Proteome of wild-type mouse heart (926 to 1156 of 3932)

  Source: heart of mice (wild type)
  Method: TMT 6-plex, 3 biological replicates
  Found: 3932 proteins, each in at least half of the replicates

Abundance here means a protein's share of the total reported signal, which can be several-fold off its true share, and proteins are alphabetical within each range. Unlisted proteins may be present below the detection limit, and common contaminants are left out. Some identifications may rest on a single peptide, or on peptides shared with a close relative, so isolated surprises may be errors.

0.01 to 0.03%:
gene	protein name
Acot7	Cytosolic acyl coenzyme A thioester hydrolase
Acp6	Lysophosphatidic acid phosphatase type 6
Actr2	Actin-related protein 2
Agk	Acylglycerol kinase, mitochondrial
Aimp2	Aminoacyl tRNA synthase complex-interacting multifunctional protein 2
Alad	Delta-aminolevulinic acid dehydratase
Ank1	Ankyrin-1
Anxa1	Annexin A1
Ap2a2	AP-2 complex subunit alpha-2
Ap2m1	AP-2 complex subunit mu
Apeh	Acylamino-acid-releasing enzyme
Apmap	Adipocyte plasma membrane-associated protein
Apoe	Apolipoprotein E
Arcn1	Coatomer subunit delta
Arhgdib	Rho GDP-dissociation inhibitor 2
Arpc3	Actin-related protein 2/3 complex subunit 3
Arpc5l	Actin-related protein 2/3 complex subunit 5-like protein
Atp5mj	ATP synthase F(0) complex subunit j, mitochondrial
Atp6v1a	V-type proton ATPase catalytic subunit A
Bag2	BAG family molecular chaperone regulator 2
Bcam	Basal cell adhesion molecule
Blvra	Biliverdin reductase A
Blvrb	Flavin reductase (NADPH)
Bpgm	Bisphosphoglycerate mutase
C7	Complement component C7
Cand1	Cullin-associated NEDD8-dissociated protein 1
Capns1	Calpain small subunit 1
Caprin1	Caprin-1
Cenpv	Centromere protein V
Chchd2	Coiled-coil-helix-coiled-coil-helix domain-containing protein 2
Chmp2a	Charged multivesicular body protein 2a
Ckap4	Cytoskeleton-associated protein 4
Clic4	Chloride intracellular channel protein 4
Clpb	Caseinolytic peptidase B protein homolog
Cmc1	COX assembly mitochondrial protein homolog
Coa7	Cytochrome c oxidase assembly factor 7
Cobll1	Cordon-bleu protein-like 1
Comt	Catechol O-methyltransferase
Copb2	Coatomer subunit beta'
Cops5	COP9 signalosome complex subunit 5
Coro1b	Coronin-1B
Cox17	Cytochrome c oxidase copper chaperone
Cox7a1	Cytochrome c oxidase subunit 7A1, mitochondrial
Cox7a2l	Cytochrome c oxidase subunit 7A-related protein, mitochondrial
Cpox	Oxygen-dependent coproporphyrinogen-III oxidase, mitochondrial
Cpt1a	Carnitine O-palmitoyltransferase 1, liver isoform
Crip1	Cysteine-rich protein 1
Cryz	Quinone oxidoreductase
Cstb	Cystatin-B
Cul2	Cullin-2
Dap3	28S ribosomal protein S29, mitochondrial
Dcakd	Dephospho-CoA kinase domain-containing protein
Ddt	D-dopachrome decarboxylase
Dhrs7c	Dehydrogenase/reductase SDR family member 7C
Dhx9	ATP-dependent RNA helicase A
Ecpas	Proteasome adapter and scaffold protein ECM29
Ecsit	Evolutionarily conserved-signaling intermediate in Toll pathway, mitochondrial
Eif2a	Eukaryotic translation initiation factor 2A
Eif2s1	Eukaryotic translation initiation factor 2 subunit 1
Eif3c	Eukaryotic translation initiation factor 3 subunit C
Eif3g	Eukaryotic translation initiation factor 3 subunit G
Eif3h	Eukaryotic translation initiation factor 3 subunit H
Eif4a2	Eukaryotic initiation factor 4A-II
Eif4g2	Eukaryotic translation initiation factor 4 gamma 2
Elavl1	ELAV-like protein 1
Eloc	Elongin-C
Ephx1	Epoxide hydrolase 1
Erp29	Endoplasmic reticulum resident protein 29
Etf1	Eukaryotic peptide chain release factor subunit 1
Etfrf1	Electron transfer flavoprotein regulatory factor 1
F13a1	Coagulation factor XIII A chain
Fabp5	Fatty acid-binding protein 5
Fah	Fumarylacetoacetase
Fam210a	Protein FAM210A
Farsb	Phenylalanine--tRNA ligase beta subunit
Fblim1	Filamin-binding LIM protein 1
Fbp2	Fructose-1,6-bisphosphatase isozyme 2
Fdx1	Adrenodoxin, mitochondrial
Fermt2	Fermitin family homolog 2
Fkbp1a	Peptidyl-prolyl cis-trans isomerase FKBP1A
Flot1	Flotillin-1
Fscn1	Fascin
Fxr1	RNA-binding protein FXR1
Ggct	Gamma-glutamylcyclotransferase
Glg1	Golgi apparatus protein 1
Gnpat	Dihydroxyacetone phosphate acyltransferase
Gpc1	Glypican-1
Gps1	COP9 signalosome complex subunit 1
Gpt	Alanine aminotransferase 1
Gsr	Glutathione reductase, mitochondrial
H1-4	Histone H1.4
Hars1	Histidine--tRNA ligase, cytoplasmic
Hbs1l	HBS1-like protein
Hccs	Holocytochrome c-type synthase
Hhatl	Protein-cysteine N-palmitoyltransferase HHAT-like protein
Hmox2	Heme oxygenase 2
Hp1bp3	Heterochromatin protein 1-binding protein 3
Hrc	Histidine rich calcium binding protein, isoform CRA_a
Hrg	Histidine-rich glycoprotein
Hsph1	Heat shock protein 105 kDa
Huwe1	E3 ubiquitin-protein ligase HUWE1
Igf2r	Cation-independent mannose-6-phosphate receptor
Ipo5	Importin-5
Isoc1	Isochorismatase domain-containing protein 1
Itga7	Integrin alpha-7
Itih1	Inter-alpha-trypsin inhibitor heavy chain H1
Itpa	Inosine triphosphate pyrophosphatase
Kank2	KN motif and ankyrin repeat domain-containing protein 2
Lbr	Delta(14)-sterol reductase LBR
Lims1	LIM and senescent cell antigen-like-containing domain protein
Lmod2	Leiomodin-2
Lyrm4	LYR motif-containing protein 4
Mcat	Malonyl-CoA-acyl carrier protein transacylase, mitochondrial
Mcur1	Mitochondrial calcium uniporter regulator 1
Mix23	Protein MIX23
Mlip	Muscular LMNA-interacting protein
Mrc1	Macrophage mannose receptor 1
Mrpl1	Large ribosomal subunit protein uL1m
Mrpl13	Large ribosomal subunit protein uL13m
Mrpl22	Large ribosomal subunit protein uL22m
Mrpl28	Large ribosomal subunit protein bL28m
Mrpl37	Large ribosomal subunit protein mL37
Mrpl38	Large ribosomal subunit protein mL38
Mrpl39	Large ribosomal subunit protein mL39
Mrpl43	39S ribosomal protein L43, mitochondrial
Mrpl45	Large ribosomal subunit protein mL45
Mrpl46	Large ribosomal subunit protein mL46
Mrpl49	Large ribosomal subunit protein mL49
Mrpl9	Large ribosomal subunit protein bL9m
Mrps23	Small ribosomal subunit protein mS23
Mrps5	Small ribosomal subunit protein uS5m
Mtap	S-methyl-5'-thioadenosine phosphorylase
Mterf2	Transcription termination factor 2, mitochondrial
Mtm1	Myotubularin
Mtnd5	NADH-ubiquinone oxidoreductase chain 5
Myh2	Myosin-2
Myzap	Myocardial zonula adherens protein
Ndufa3	NADH dehydrogenase [ubiquinone] 1 alpha subcomplex subunit 3
Ndufaf1	Complex I intermediate-associated protein 30, mitochondrial
Ndufaf3	NADH dehydrogenase [ubiquinone] 1 alpha subcomplex assembly factor 3
Ndufb1	NADH dehydrogenase [ubiquinone] 1 beta subcomplex subunit 1
Ndufv3	NADH dehydrogenase [ubiquinone] flavoprotein 3, mitochondrial
Nomo1	BOS complex subunit NOMO1
Nqo2	Ribosyldihydronicotinamide dehydrogenase [quinone]
Nsfl1c	NSFL1 cofactor p47
Ociad1	OCIA domain-containing protein 1
Opa3	Optic atrophy 3 protein homolog
Pa2g4	Proliferation-associated 2G4
Pak2	Serine/threonine-protein kinase PAK 2
Pakap	Paralemmin A kinase anchor protein
Pdp1	[Pyruvate dehydrogenase [acetyl-transferring]]-phosphatase 1, mitochondrial
Perm1	PGC-1 and ERR-induced regulator in muscle protein 1
Pfdn1	Prefoldin 1
Pfn2	Profilin-2
Phpt1	14 kDa phosphohistidine phosphatase
Pkm	Pyruvate kinase PKM
Plaa	Phospholipase A-2-activating protein
Pmpcb	Mitochondrial-processing peptidase subunit beta
Pnp	Purine nucleoside phosphorylase
Ppp2r5a	Serine/threonine-protein phosphatase 2A 56 kDa regulatory subunit alpha isoform
Ppt1	Palmitoyl-protein thioesterase 1
Prkaa2	5'-AMP-activated protein kinase catalytic subunit alpha-2
Psap	Prosaposin
Psmb4	Proteasome subunit beta type-4
Psmb7	Proteasome subunit beta type-7
Psmd13	26S proteasome non-ATPase regulatory subunit 13
Psmd8	26S proteasome non-ATPase regulatory subunit 8
Rab1b	Ras-related protein Rab-1B
Rhoa	Transforming protein RhoA
Rnpep	Aminopeptidase B
Rock2	Rho-associated protein kinase 2
Rpl11	Large ribosomal subunit protein uL5
Rpl22	Large ribosomal subunit protein eL22
Rpl31	Large ribosomal subunit protein eL31
Rpl32	Large ribosomal subunit protein eL32
Rpl34	Large ribosomal subunit protein eL34
Rpl35	Large ribosomal subunit protein uL29
Rpl37	Large ribosomal subunit protein eL37
Rpl37a	Large ribosomal subunit protein eL43
Rps21	Small ribosomal subunit protein eS21
Rps26	Small ribosomal subunit protein eS26
Rps27a	Ubiquitin-ribosomal protein eS31 fusion protein
Rps5	Small ribosomal subunit protein uS7
Rtn2	Reticulon-2
S100a13	Protein S100-A13
Sars	Serine--tRNA ligase, cytoplasmic
Sbds	Ribosome maturation protein SBDS
Scrn3	Secernin-3
Sdhd	Succinate dehydrogenase [ubiquinone] cytochrome b small subunit, mitochondrial
Sec23a	Protein transport protein Sec23A
Sec31a	Protein transport protein Sec31A
Septin2	Septin-2
Serpina1d	Alpha-1-antitrypsin 1-4
Serpinf2	Alpha-2-antiplasmin
Sfpq	Splicing factor, proline- and glutamine-rich
Sh3bgr	SH3 domain-binding glutamic acid-rich protein
Shmt2	Serine hydroxymethyltransferase, mitochondrial
Skp1	S-phase kinase-associated protein 1
Slk	STE20-like serine/threonine-protein kinase
Snx2	Sorting nexin-2
Sord	Sorbitol dehydrogenase
Spag9	C-Jun-amino-terminal kinase-interacting protein 4
Spryd4	SPRY domain-containing protein 4
Srsf1	Serine/arginine-rich-splicing factor 1
Tars1	Threonine--tRNA ligase 1, cytoplasmic
Tars2	Threonine--tRNA ligase, mitochondrial
Tcap	Telethonin
Tfrc	Transferrin receptor protein 1
Tgfbi	Transforming growth factor-beta-induced protein ig-h3
Them4	Acyl-coenzyme A thioesterase THEM4
Thop1	Thimet oligopeptidase
Tmed10	Transmembrane emp24 domain-containing protein 10
Tmem109	Voltage-gated monoatomic cation channel TMEM109
Tmem65	Transmembrane protein 65
Tmsb4x	Thymosin beta-4
Tollip	Toll-interacting protein
Trim54	Tripartite motif-containing protein 54
Ttc38	Tetratricopeptide repeat protein 38
Tuba8	Tubulin alpha-8 chain
Twf2	Twinfilin-2
Txnl1	Thioredoxin-like protein 1
Ubap2l	Ubiquitin-associated protein 2-like
Uchl3	Ubiquitin carboxyl-terminal hydrolase isozyme L3
Uggt1	UDP-glucose:glycoprotein glucosyltransferase 1
Uqcr10	Cytochrome b-c1 complex subunit 9
Uso1	General vesicular transport factor p115
Vbp1	Prefoldin subunit 3
Vps29	Vacuolar protein sorting-associated protein 29
Xirp2	Xin actin-binding repeat-containing protein 2
Xpnpep1	X-prolyl aminopeptidase (Aminopeptidase P) 1, soluble, isoform CRA_b
Ywhab	14-3-3 protein beta/alpha